Plasma lipidome of rats with isoproterenol-induced myocardial injury

Male Sprague-Dawley rats received two high-dose isoproterenol injections to model ischemic myocardial injury. Their heparin plasma was compared with plasma from saline-injected controls. Glycerophospholipids, glycerolipids and sphingomyelins were profiled by high-resolution LC-MS. Isoproterenol is a beta-adrenergic agonist that also stimulates lipolysis.

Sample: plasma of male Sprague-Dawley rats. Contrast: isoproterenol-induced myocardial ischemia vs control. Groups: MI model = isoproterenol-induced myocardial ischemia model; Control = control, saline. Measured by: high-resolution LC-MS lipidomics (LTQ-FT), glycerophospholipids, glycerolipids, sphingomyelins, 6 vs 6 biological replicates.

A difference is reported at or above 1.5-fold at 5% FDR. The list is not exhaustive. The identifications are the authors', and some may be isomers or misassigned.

Of 158 compounds tested, 24 were higher and 20 lower in “MI model” than in “Control”.

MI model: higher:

| name | fold | same direction in |
| --- | --- | --- |
| TG P-54:1 | 3.4-fold | 6/6 |
| TG 60:10 | 3.3-fold | 6/6 |
| PE P-42:2 | 2.8-fold | 6/6 |
| TG 58:6 | 2.7-fold | 6/6 |
| SM with a 18:1 acyl chain | 2.6-fold | 6/6 |
| TG 62:13 | 2.5-fold | 6/6 |
| PI 34:2 | 2.5-fold | 6/6 |
| PI 36:2 | 2.2-fold | 5/6 |
| TG 60:3 | 2.2-fold | 6/6 |
| SM 26:1;O2 | 1.9-fold | 6/6 |
| TG 58:8 | 1.9-fold | 6/6 |
| SM 20:0;O2 | 1.8-fold | 6/6 |
| TG 56:5 | 1.8-fold | 6/6 |
| SM 26:1;O3 | 1.8-fold | 6/6 |
| LPC P-16:0 | 1.8-fold | 6/6 |
| TG 60:11 | 1.8-fold | 6/6 |
| SM with a 16:0 acyl chain | 1.8-fold | 6/6 |
| SM with a 16:1 acyl chain | 1.7-fold | 6/6 |
| TG 62:14 | 1.7-fold | 6/6 |
| SM 24:2;O2 | 1.7-fold | 6/6 |
| LPC 20:5 | 1.7-fold | 6/6 |
| SM 22:1;O2 | 1.6-fold | 6/6 |
| PI 38:6 | 1.6-fold | 6/6 |
| PI 36:4 | 1.5-fold | 6/6 |

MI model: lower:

| metabolite | fold | same direction in |
| --- | --- | --- |
| TG 52:6 | 4.3-fold | 6/6 |
| PC 40:5 | 3.6-fold | 6/6 |
| TG 50:4 | 3.5-fold | 6/6 |
| TG 58:12 | 3.2-fold | 5/6 |
| TG 54:7 | 2.4-fold | 6/6 |
| TG 52:5 | 2.4-fold | 6/6 |
| DG 36:3 | 2.1-fold | 6/6 |
| TG 50:3 | 2.1-fold | 6/6 |
| PC 34:4 | 2-fold | 6/6 |
| DG 44:11 | 2-fold | 6/6 |
| PE 39:6 | 1.9-fold | 6/6 |
| PC 36:6 | 1.9-fold | 6/6 |
| PE 35:1 | 1.8-fold | 6/6 |
| TG 52:4 | 1.7-fold | 6/6 |
| PE 41:5 | 1.6-fold | 6/6 |
| PC 38:5 | 1.6-fold | 6/6 |
| TG 54:6 | 1.6-fold | 6/6 |
| PC 38:3 | 1.6-fold | 6/6 |
| PC 40:7 | 1.6-fold | 6/6 |
| PE 40:6 | 1.6-fold | 6/6 |

Every sphingomyelin species that changes is higher after injury. Triacylglycerols move in both directions: several very long, highly unsaturated species rise, while many 50–54-carbon species fall. Most of the phosphatidylcholine and phosphatidylethanolamine species that change, mainly polyunsaturated ones, are lower.